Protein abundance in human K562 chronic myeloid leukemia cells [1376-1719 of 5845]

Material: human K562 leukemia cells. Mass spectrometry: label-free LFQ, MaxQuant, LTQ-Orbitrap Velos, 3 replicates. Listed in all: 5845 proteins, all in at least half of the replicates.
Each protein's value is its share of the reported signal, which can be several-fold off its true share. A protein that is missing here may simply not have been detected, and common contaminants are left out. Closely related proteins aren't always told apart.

rank	symbol	name	amount (%)	seen in
1376	MRPS5	Small ribosomal subunit protein uS5m	0.017	3/3
1377	ADNP	Activity-dependent neuroprotector homeobox protein	0.017	3/3
1378	PDS5B	Sister chromatid cohesion protein PDS5 homolog B	0.017	3/3
1379	RAB7A	Ras-related protein Rab-7a	0.017	3/3
1380	SRPRB	Signal recognition particle receptor subunit beta	0.017	3/3
1381	MRPS7	Small ribosomal subunit protein uS7m	0.017	3/3
1382	SELENBP1	Methanethiol oxidase	0.017	3/3
1383	PRKAR2B	cAMP-dependent protein kinase type II-beta regulatory subunit	0.017	3/3
1384	EPS15	Epidermal growth factor receptor substrate 15	0.017	3/3
1385	ANAPC7	Anaphase-promoting complex subunit 7	0.017	3/3
1386	AP1M1	AP-1 complex subunit mu-1	0.017	3/3
1387	KIF2C	Kinesin-like protein KIF2C	0.017	3/3
1388	JUP	cDNA FLJ60424, highly similar to Junction plakoglobin	0.017	3/3
1389	PNPO	Pyridoxine-5'-phosphate oxidase	0.017	3/3
1390	MRPS22	Small ribosomal subunit protein mS22	0.017	3/3
1391	SORT1	Sortilin	0.017	3/3
1392	NUP43	Nucleoporin Nup43	0.017	3/3
1393	RAB3GAP2	Rab3 GTPase-activating protein non-catalytic subunit	0.017	3/3
1394	PTGES3	Prostaglandin E synthase 3	0.017	3/3
1395	CNPY3	Protein canopy homolog 3	0.017	3/3
1396	FLOT1	Flotillin-1	0.017	3/3
1397	SMARCE1	SWI/SNF-related matrix-associated actin-dependent regulator of chromatin subfamily E member 1	0.017	3/3
1398	NDUFS2	NADH dehydrogenase [ubiquinone] iron-sulfur protein 2, mitochondrial	0.017	3/3
1399	UBE2G1	Ubiquitin-conjugating enzyme E2 G1	0.017	3/3
1400	PHPT1	14 kDa phosphohistidine phosphatase	0.017	3/3
1401	PPAN	Suppressor of SWI4 1 homolog	0.017	3/3
1402	PRRC2A	Protein PRRC2A	0.017	3/3
1403	NIBAN2	Protein Niban 2	0.017	3/3
1404	SNRPA	U1 small nuclear ribonucleoprotein A	0.017	3/3
1405	GGH	Gamma-glutamyl hydrolase	0.017	3/3
1406	XRN2	5'-3' exoribonuclease 2	0.017	3/3
1407	KNTC1	Kinetochore-associated protein 1	0.017	3/3
1408	ME1	NADP-dependent malic enzyme	0.017	3/3
1409	SCD	Stearoyl-CoA desaturase	0.017	3/3
1410	PRCP	Lysosomal Pro-X carboxypeptidase	0.017	3/3
1411	DNM2	Dynamin-2	0.017	3/3
1412	MRPS27	Small ribosomal subunit protein mS27	0.017	3/3
1413	VPS28	Vacuolar protein sorting-associated protein 28 homolog	0.017	3/3
1414	RPRD1A	Regulation of nuclear pre-mRNA domain-containing protein 1A	0.016	3/3
1415	GTF3C1	General transcription factor 3C polypeptide 1	0.016	3/3
1416	ERCC2	General transcription and DNA repair factor IIH helicase subunit XPD	0.016	3/3
1417	SEC63	Translocation protein SEC63 homolog	0.016	3/3
1418	VPS35	Vacuolar protein sorting-associated protein 35	0.016	3/3
1419	RIPK1	Receptor-interacting serine/threonine-protein kinase 1	0.016	3/3
1420	ARID3A	AT-rich interactive domain-containing protein 3A	0.016	3/3
1421	RPL24	Large ribosomal subunit protein eL24	0.016	3/3
1422	SNX3	Sorting nexin-3	0.016	3/3
1423	UFSP2	Ufm1-specific protease 2	0.016	3/3
1424	PGRMC2	Membrane-associated progesterone receptor component 2	0.016	3/3
1425	AKR1A1	Aldo-keto reductase family 1 member A1	0.016	3/3
1426	ATG4B	Cysteine protease ATG4B	0.016	3/3
1427	RPF2	Ribosome production factor 2 homolog	0.016	3/3
1428	CUL3	Cullin-3	0.016	3/3
1429	AP3D1	AP-3 complex subunit delta-1	0.016	3/3
1430	CBFB	Core-binding factor subunit beta	0.016	3/3
1431	CDC16	Cell division cycle protein 16 homolog	0.016	3/3
1432	RNPS1	RNA-binding protein with serine-rich domain 1	0.016	3/3
1433	TEX10	Testis-expressed protein 10	0.016	3/3
1434	ELAC2	Zinc phosphodiesterase ELAC protein 2	0.016	3/3
1435	TIMM13	Mitochondrial import inner membrane translocase subunit Tim13	0.016	3/3
1436	TPD52L2	Tumor protein D54	0.016	3/3
1437	PPP1R12A	Protein phosphatase 1 regulatory subunit 12A	0.016	3/3
1438	COX6C	Cytochrome c oxidase subunit 6C	0.016	3/3
1439	EMC7	Endoplasmic reticulum membrane protein complex subunit 7	0.016	3/3
1440	PSMB2	Proteasome subunit beta type-2	0.016	3/3
1441	LIG1	DNA ligase 1	0.016	3/3
1442	MRPL45	Large ribosomal subunit protein mL45	0.016	3/3
1443	TRAFD1	TRAF-type zinc finger domain-containing protein 1	0.016	3/3
1444	SEC61B	Protein transport protein Sec61 subunit beta	0.016	3/3
1445	THOC1	THO complex subunit 1	0.016	3/3
1446	POMP	Proteasome maturation protein	0.016	3/3
1447	ACADVL	Very long-chain specific acyl-CoA dehydrogenase, mitochondrial	0.016	3/3
1448	CUTA	Protein CutA	0.016	3/3
1449	PTER	N-acetyltaurine hydrolase	0.016	3/3
1450	MAD2L1	Mitotic spindle assembly checkpoint protein MAD2A	0.016	3/3
1451	DHFR	Dihydrofolate reductase	0.016	3/3
1452	COPZ1	Coatomer subunit zeta-1	0.016	3/3
1453	PPIL4	Peptidyl-prolyl cis-trans isomerase-like 4	0.016	3/3
1454	CDK12	Cyclin-dependent kinase 12	0.016	3/3
1455	TRPV2	Transient receptor potential cation channel subfamily V member 2	0.016	3/3
1456	TXNDC17	Thioredoxin domain-containing protein 17	0.016	3/3
1457	GNL2	Nucleolar GTP-binding protein 2	0.016	3/3
1458	VPS13C	Intermembrane lipid transfer protein VPS13C	0.016	3/3
1459	PCID2	PCI domain-containing protein 2	0.016	3/3
1460	PGM3	Phosphoacetylglucosamine mutase	0.016	3/3
1461	ACSL3	Fatty acid CoA ligase Acsl3	0.016	3/3
1462	HMMR	Hyaluronan mediated motility receptor	0.016	3/3
1463	YARS2	Tyrosine--tRNA ligase, mitochondrial	0.016	3/3
1464	MRPS34	Small ribosomal subunit protein mS34	0.016	3/3
1465	MPHOSPH10	U3 small nucleolar ribonucleoprotein protein MPP10	0.016	3/3
1466	TXNDC12	Thioredoxin domain-containing protein 12	0.016	3/3
1467	SLC2A3/SLC2A14	Solute carrier family 2, facilitated glucose transporter member 3	0.016	3/3
1468	CLTA	Clathrin light chain A	0.016	3/3
1469	NOP2	28S rRNA (cytosine(4447)-C(5))-methyltransferase	0.016	3/3
1470	EMD	Emerin	0.016	3/3
1471	GALK1	Galactokinase	0.016	3/3
1472	PALS2	Protein PALS2	0.016	3/3
1473	BRAT1	Integrator complex assembly factor BRAT1	0.016	3/3
1474	ATP6V0D1	V-type proton ATPase subunit d 1	0.016	3/3
1475	NQO1	NAD(P)H dehydrogenase [quinone] 1	0.016	3/3
1476	DDX51	ATP-dependent RNA helicase DDX51	0.016	3/3
1477	QDPR	Dihydropteridine reductase	0.016	3/3
1478	CISD2	CDGSH iron-sulfur domain-containing protein 2	0.016	3/3
1479	UFM1	Ubiquitin-fold modifier 1	0.016	3/3
1480	RPL36A	Large ribosomal subunit protein eL42	0.016	3/3
1481	SPC25	Kinetochore protein Spc25	0.016	3/3
1482	WDR74	WD repeat-containing protein 74	0.016	3/3
1483	RPS15A	Small ribosomal subunit protein uS8	0.016	3/3
1484	B7Z6D1	cDNA FLJ57430, highly similar to DNA-directed RNA polymerase II 33 kDa polypeptide (EC 2.7.7.6)	0.016	3/3
1485	BROX	BRO1 domain-containing protein BROX	0.016	3/3
1486	UCK2	Uridine-cytidine kinase 2	0.016	3/3
1487	ZC3H4	Zinc finger CCCH domain-containing protein 4	0.015	3/3
1488	HACD3	Very-long-chain (3R)-3-hydroxyacyl-CoA dehydratase 3	0.015	3/3
1489	NLN	Neurolysin, mitochondrial	0.015	3/3
1490	SKP1	S-phase kinase-associated protein 1	0.015	3/3
1491	RHOG	Rho-related GTP-binding protein RhoG	0.015	3/3
1492	ATG3	Ubiquitin-like-conjugating enzyme ATG3	0.015	3/3
1493	FAF1	FAS-associated factor 1	0.015	3/3
1494	EXOC7	Exocyst complex component 7	0.015	3/3
1495	ECI2	Enoyl-CoA delta isomerase 2	0.015	3/3
1496	PBDC1	Protein PBDC1	0.015	3/3
1497	ESYT2	Extended synaptotagmin-2	0.015	3/3
1498	TOR1AIP1	Torsin-1A-interacting protein 1	0.015	3/3
1499	PFDN6	Prefoldin subunit 6	0.015	3/3
1500	TMA7	Translation machinery-associated protein 7	0.015	2/3
1501	FAM50A	Protein FAM50A	0.015	3/3
1502	PLS1	Plastin-1	0.015	3/3
1503	EXOC2	Exocyst complex component 2	0.015	3/3
1504	PTPN2	Tyrosine-protein phosphatase non-receptor type 2	0.015	3/3
1505	THOC5	THO complex subunit 5	0.015	3/3
1506	WDR77	Methylosome protein WDR77	0.015	3/3
1507	NDUFA11	NADH dehydrogenase [ubiquinone] 1 alpha subcomplex subunit 11	0.015	3/3
1508	CAVIN2	Caveolae-associated protein 2	0.015	3/3
1509	DDT/DDTL	D-dopachrome decarboxylase	0.015	3/3
1510	HTATSF1	17S U2 SnRNP complex component HTATSF1	0.015	3/3
1511	MOGS	Mannosyl-oligosaccharide glucosidase	0.015	3/3
1512	ABHD14B	Putative protein-lysine deacylase ABHD14B	0.015	3/3
1513	DDX52	Probable ATP-dependent RNA helicase DDX52	0.015	3/3
1514	SIN3A	Paired amphipathic helix protein Sin3a	0.015	3/3
1515	THYN1	Thymocyte nuclear protein 1	0.015	3/3
1516	UQCRFS1/UQCRFS1P1	Cytochrome b-c1 complex subunit Rieske, mitochondrial	0.015	3/3
1517	TAF6	Transcription initiation factor TFIID subunit 6	0.015	3/3
1518	CBR1	Carbonyl reductase [NADPH] 1	0.015	3/3
1519	AASDHPPT	L-aminoadipate-semialdehyde dehydrogenase-phosphopantetheinyl transferase	0.015	3/3
1520	PPP2R5D	Serine/threonine-protein phosphatase 2A 56 kDa regulatory subunit delta isoform	0.015	3/3
1521	PBK	Lymphokine-activated killer T-cell-originated protein kinase	0.015	3/3
1522	CDC40	Pre-mRNA-processing factor 17	0.015	3/3
1523	DYNC1LI1	Cytoplasmic dynein 1 light intermediate chain 1	0.015	3/3
1524	DENR	Density-regulated protein	0.015	3/3
1525	FASTKD2	FAST kinase domain-containing protein 2, mitochondrial	0.015	3/3
1526	RPL36	Large ribosomal subunit protein eL36	0.015	3/3
1527	TCOF1	Treacle protein	0.015	3/3
1528	MRPS28	Small ribosomal subunit protein bS1m	0.015	3/3
1529	PES1	Pescadillo homolog	0.015	3/3
1530	ATP5PD	ATP synthase peripheral stalk subunit d, mitochondrial	0.015	3/3
1531	KTN1	Kinectin	0.015	3/3
1532	JPT2	Jupiter microtubule associated homolog 2	0.015	3/3
1533	GRWD1	Glutamate-rich WD repeat-containing protein 1	0.015	3/3
1534	UCHL3	Ubiquitin carboxyl-terminal hydrolase isozyme L3	0.015	3/3
1535	RIMOC1	RAB7A-interacting MON1-CCZ1 complex subunit 1	0.015	3/3
1536	NSUN5	28S rRNA (cytosine-C(5))-methyltransferase	0.015	3/3
1537	TBC1D10B	TBC1 domain family member 10B	0.015	3/3
1538	PFKP	ATP-dependent 6-phosphofructokinase, platelet type	0.015	3/3
1539	SRI	Sorcin	0.015	3/3
1540	MTOR	Serine/threonine-protein kinase mTOR	0.015	3/3
1541	PI4KA	Phosphatidylinositol 4-kinase alpha	0.015	3/3
1542	MAPKAPK2	MAP kinase-activated protein kinase 2	0.015	3/3
1543	AAMP	Angio-associated migratory cell protein	0.015	3/3
1544	NEMF	Ribosome quality control complex subunit NEMF	0.015	3/3
1545	BRD4	Bromodomain-containing protein 4	0.015	3/3
1546	WASHC4	WASH complex subunit 4	0.015	3/3
1547	IRF2BP1	Interferon regulatory factor 2-binding protein 1	0.015	3/3
1548	KIF15	Kinesin-like protein KIF15	0.015	3/3
1549	SDF4	45 kDa calcium-binding protein	0.015	3/3
1550	NCKAP1	Nck-associated protein 1	0.015	3/3
1551	DCP1A	mRNA-decapping enzyme 1A	0.015	3/3
1552	HNRNPH2	Heterogeneous nuclear ribonucleoprotein H2	0.015	3/3
1553	RRP1	Ribosomal RNA processing protein 1 homolog A	0.014	3/3
1554	GFUS	GDP-L-fucose synthase	0.014	3/3
1555	PTPN23	Tyrosine-protein phosphatase non-receptor type 23	0.014	3/3
1556	UBE4B	Ubiquitin conjugation factor E4 B	0.014	3/3
1557	LRRC47	Leucine-rich repeat-containing protein 47	0.014	3/3
1558	BCAT1	Branched-chain-amino-acid aminotransferase, cytosolic	0.014	3/3
1559	RIDA	2-iminobutanoate/2-iminopropanoate deaminase	0.014	3/3
1560	DHPS	Deoxyhypusine synthase	0.014	3/3
1561	SRSF4	Serine/arginine-rich splicing factor 4	0.014	3/3
1562	NDUFS3	NADH dehydrogenase [ubiquinone] iron-sulfur protein 3, mitochondrial	0.014	3/3
1563	ESRP1	Epithelial splicing regulatory protein 1	0.014	3/3
1564	HM13	Signal peptide peptidase	0.014	3/3
1565	POLR2H	DNA-directed RNA polymerases I, II, and III subunit RPABC3	0.014	3/3
1566	PCM1	Pericentriolar material 1 protein	0.014	3/3
1567	TTI1	TELO2-interacting protein 1 homolog	0.014	3/3
1568	RING1	E3 ubiquitin-protein ligase RING1	0.014	3/3
1569	ACO1	Cytoplasmic aconitate hydratase	0.014	3/3
1570	TBC1D4	TBC1 domain family member 4	0.014	3/3
1571	TRA2A	Transformer-2 protein homolog alpha	0.014	3/3
1572	IMP4	U3 small nucleolar ribonucleoprotein protein IMP4	0.014	3/3
1573	NSDHL	Sterol-4-alpha-carboxylate 3-dehydrogenase, decarboxylating	0.014	3/3
1574	AP2S1	AP-2 complex subunit sigma	0.014	3/3
1575	CPNE3	Copine-3	0.014	3/3
1576	SNAP29	Synaptosomal-associated protein 29	0.014	3/3
1577	NDUFA8	NADH dehydrogenase [ubiquinone] 1 alpha subcomplex subunit 8	0.014	3/3
1578	FRYL	Protein furry homolog-like	0.014	3/3
1579	PRDX5	Peroxiredoxin-5, mitochondrial	0.014	3/3
1580	GLOD4	Glyoxalase domain-containing protein 4	0.014	3/3
1581	RNF40	E3 ubiquitin-protein ligase BRE1B	0.014	3/3
1582	UBA5	Ubiquitin-like modifier-activating enzyme 5	0.014	3/3
1583	PUS7	Pseudouridylate synthase 7 homolog	0.014	3/3
1584	LARP7	La-related protein 7	0.014	3/3
1585	ECHDC1	Ethylmalonyl-CoA decarboxylase	0.014	3/3
1586	AP2M1	AP-2 complex subunit mu	0.014	3/3
1587	PMPCB	Mitochondrial-processing peptidase subunit beta	0.014	3/3
1588	EIF1AY	Eukaryotic translation initiation factor 1A, Y-chromosomal	0.014	3/3
1589	DAD1	Dolichyl-diphosphooligosaccharide--protein glycosyltransferase subunit DAD1	0.014	3/3
1590	RRP8	Ribosomal RNA-processing protein 8	0.014	3/3
1591	ARPC5	Actin-related protein 2/3 complex subunit 5	0.014	3/3
1592	TP53BP1	TP53-binding protein 1	0.014	3/3
1593	PAFAH1B1	Platelet-activating factor acetylhydrolase IB subunit beta	0.014	3/3
1594	KIF2A	Kinesin-like protein KIF2A	0.014	3/3
1595	MCMBP	Mini-chromosome maintenance complex-binding protein	0.014	3/3
1596	TSFM	Elongation factor Ts, mitochondrial	0.014	3/3
1597	HEXB	Beta-hexosaminidase subunit beta	0.014	3/3
1598	ARPC2	Actin-related protein 2/3 complex subunit 2	0.014	3/3
1599	SHPK	Sedoheptulokinase	0.014	3/3
1600	MMUT	Methylmalonyl-CoA mutase, mitochondrial	0.014	3/3
1601	NUP88	Nuclear pore complex protein Nup88	0.014	3/3
1602	MRPS35	Small ribosomal subunit protein mS35	0.014	3/3
1603	ATXN10	Ataxin-10	0.014	3/3
1604	CCNH	Cyclin-H	0.014	3/3
1605	WDHD1	WD repeat and HMG-box DNA-binding protein 1	0.014	3/3
1606	ATP5PF	ATP synthase peripheral stalk subunit F6, mitochondrial	0.014	3/3
1607	ARMT1	Damage-control phosphatase ARMT1	0.014	3/3
1608	POLR1E	DNA-directed RNA polymerase I subunit RPA49	0.014	3/3
1609	HSD17B7	3-keto-steroid reductase/17-beta-hydroxysteroid dehydrogenase 7	0.014	3/3
1610	ATPAF2	ATP synthase mitochondrial F1 complex assembly factor 2	0.014	3/3
1611	ABCB6	ATP-binding cassette sub-family B member 6	0.014	3/3
1612	RNF20	E3 ubiquitin-protein ligase BRE1A	0.014	3/3
1613	EXOSC5	Exosome complex component RRP46	0.014	3/3
1614	GDI1	Rab GDP dissociation inhibitor alpha	0.014	3/3
1615	RHOC	Rho-related GTP-binding protein RhoC	0.014	3/3
1616	CCDC6	Coiled-coil domain-containing protein 6	0.014	3/3
1617	PGP	Glycerol-3-phosphate phosphatase	0.014	3/3
1618	CPT2	Carnitine O-palmitoyltransferase 2, mitochondrial	0.014	3/3
1619	TTC1	Tetratricopeptide repeat protein 1	0.014	3/3
1620	GLS	Glutaminase kidney isoform, mitochondrial	0.014	3/3
1621	DLGAP5	Disks large-associated protein 5	0.014	3/3
1622	NELFCD	Negative elongation factor C/D	0.014	3/3
1623	HTATIP2	Protein HTATIP2	0.014	3/3
1624	DHCR7	7-dehydrocholesterol reductase	0.014	3/3
1625	AFG2A	ATPase family gene 2 protein homolog A	0.014	3/3
1626	GTF2H1	General transcription factor IIH subunit 1	0.014	3/3
1627	CFAP298	Cilia- and flagella-associated protein 298	0.014	3/3
1628	MTA1	Metastasis-associated protein MTA1	0.014	3/3
1629	LONP1	Lon protease homolog, mitochondrial	0.014	3/3
1630	PRKAB1	5'-AMP-activated protein kinase subunit beta-1	0.014	3/3
1631	PTPN1	Tyrosine-protein phosphatase non-receptor type 1	0.014	3/3
1632	TECR	Very-long-chain enoyl-CoA reductase	0.014	3/3
1633	CAPN7	Calpain-7	0.014	3/3
1634	EIF4EBP2	Eukaryotic translation initiation factor 4E-binding protein 2	0.014	3/3
1635	TMA16	Translation machinery-associated protein 16	0.014	3/3
1636	TMED10	Transmembrane emp24 domain-containing protein 10	0.014	3/3
1637	SPC24	Kinetochore protein Spc24	0.014	3/3
1638	CDK5	Cyclin-dependent kinase 5	0.014	3/3
1639	RPS15	Small ribosomal subunit protein uS19	0.014	3/3
1640	HPRT1	Hypoxanthine-guanine phosphoribosyltransferase	0.014	3/3
1641	STRN	Striatin	0.014	3/3
1642	SNX9	Sorting nexin-9	0.014	3/3
1643	WRN	Bifunctional 3'-5' exonuclease/ATP-dependent helicase WRN	0.013	3/3
1644	OXA1L	Mitochondrial inner membrane protein OXA1L	0.013	3/3
1645	ACP1	Low molecular weight phosphotyrosine protein phosphatase	0.013	3/3
1646	SPCS1	Signal peptidase complex subunit 1	0.013	3/3
1647	CDC73	Parafibromin	0.013	3/3
1648	DBR1	Lariat debranching enzyme	0.013	3/3
1649	COTL1	Coactosin-like protein	0.013	3/3
1650	TRIP10	Cdc42-interacting protein 4	0.013	3/3
1651	TONSL	Tonsoku-like protein	0.013	3/3
1652	TUBB6	Tubulin beta-6 chain	0.013	3/3
1653	RINT1	RAD50-interacting protein 1	0.013	3/3
1654	DNAJC13	DnaJ homolog subfamily C member 13	0.013	3/3
1655	SNRPGP15/SNRPG	Putative small nuclear ribonucleoprotein G-like protein 15	0.013	3/3
1656	TMED2	Transmembrane emp24 domain-containing protein 2	0.013	3/3
1657	NACC1	Nucleus accumbens-associated protein 1	0.013	3/3
1658	SNX5	Sorting nexin-5	0.013	3/3
1659	ZYX	Zyxin	0.013	3/3
1660	INTS3	Integrator complex subunit 3	0.013	3/3
1661	SEC16A	Protein transport protein Sec16A	0.013	3/3
1662	MRPL49	Large ribosomal subunit protein mL49	0.013	3/3
1663	CUL4B	Cullin-4B	0.013	3/3
1664	RAB6A	Ras-related protein Rab-6A	0.013	3/3
1665	MRPL41	Large ribosomal subunit protein mL41	0.013	3/3
1666	ABCF3	ATP-binding cassette sub-family F member 3	0.013	3/3
1667	FECH	Ferrochelatase, mitochondrial	0.013	3/3
1668	VTA1	Vacuolar protein sorting-associated protein VTA1 homolog	0.013	3/3
1669	EML4	Echinoderm microtubule-associated protein-like 4	0.013	3/3
1670	ACOX1	Peroxisomal acyl-coenzyme A oxidase 1	0.013	3/3
1671	MRPS23	Small ribosomal subunit protein mS23	0.013	3/3
1672	RABEP1	Rab GTPase-binding effector protein 1	0.013	3/3
1673	SMAP2	Stromal membrane-associated protein 2	0.013	3/3
1674	DDX54	ATP-dependent RNA helicase DDX54	0.013	3/3
1675	PDAP1	28 kDa heat- and acid-stable phosphoprotein	0.013	3/3
1676	RCC1L	RCC1-like G exchanging factor-like protein	0.013	3/3
1677	ANAPC5	Anaphase-promoting complex subunit 5	0.013	3/3
1678	RAB2A	Ras-related protein Rab-2A	0.013	3/3
1679	AP1G1	AP-1 complex subunit gamma-1	0.013	3/3
1680	PUM1	Pumilio homolog 1	0.013	3/3
1681	RHEB	GTP-binding protein Rheb	0.013	3/3
1682	MTHFD1L	Monofunctional C1-tetrahydrofolate synthase, mitochondrial	0.013	3/3
1683	PKLR	Pyruvate kinase PKLR	0.013	3/3
1684	CIRBP	Cold-inducible RNA-binding protein	0.013	3/3
1685	PPIP5K2	Inositol hexakisphosphate and diphosphoinositol-pentakisphosphate kinase 2	0.013	3/3
1686	VPS35L	VPS35 endosomal protein-sorting factor-like	0.013	3/3
1687	THUMPD3	tRNA (guanine(6)-N(2))-methyltransferase THUMP3	0.013	3/3
1688	AHCTF1	Protein ELYS	0.013	3/3
1689	TK1	Thymidine kinase, cytosolic	0.013	3/3
1690	DBT	Lipoamide acyltransferase component of branched-chain alpha-keto acid dehydrogenase complex, mitochondrial	0.013	3/3
1691	TIMM50	Mitochondrial import inner membrane translocase subunit TIM50	0.013	3/3
1692	CD59	CD59 glycoprotein	0.013	3/3
1693	UBE2G2	Ubiquitin-conjugating enzyme E2 G2	0.013	3/3
1694	REXO2	Oligoribonuclease, mitochondrial	0.013	3/3
1695	MRPS10	Small ribosomal subunit protein uS10m	0.013	3/3
1696	SMG8	Nonsense-mediated mRNA decay factor SMG8	0.013	3/3
1697	EIF4G2	Eukaryotic translation initiation factor 4 gamma 2	0.013	3/3
1698	UAP1L1	UDP-N-acetylhexosamine pyrophosphorylase-like protein 1	0.013	3/3
1699	RBM15	RNA-binding protein 15	0.013	3/3
1700	INTS4	Integrator complex subunit 4	0.013	3/3
1701	TIMELESS	Protein timeless homolog	0.013	3/3
1702	MOB1A	MOB kinase activator 1A	0.013	3/3
1703	TBC1D13	TBC1 domain family member 13	0.013	3/3
1704	YJU2	Splicing factor YJU2	0.013	3/3
1705	COMMD9	COMM domain-containing protein 9	0.013	3/3
1706	RTF2	Replication termination factor 2	0.013	3/3
1707	GNAI3	Guanine nucleotide-binding protein G(i) subunit alpha-3	0.013	3/3
1708	ACSL4	Long-chain-fatty-acid--CoA ligase 4	0.013	3/3
1709	STIM1	Stromal interaction molecule 1	0.013	3/3
1710	RRS1	Ribosome biogenesis regulatory protein homolog	0.013	3/3
1711	FAH	Fumarylacetoacetase	0.013	3/3
1712	GYS1	Glycogen [starch] synthase, muscle	0.013	3/3
1713	RIOK1	Serine/threonine-protein kinase RIO1	0.013	3/3
1714	NIPBL	Nipped-B-like protein	0.013	3/3
1715	NGLY1	Peptide-N(4)-(N-acetyl-beta-glucosaminyl)asparagine amidase	0.013	3/3
1716	COA7	Cytochrome c oxidase assembly factor 7	0.013	3/3
1717	ESS2	Splicing factor ESS-2 homolog	0.013	3/3
1718	SLC16A1	Monocarboxylate transporter 1	0.013	3/3
1719	TFIP11	Tuftelin-interacting protein 11	0.013	3/3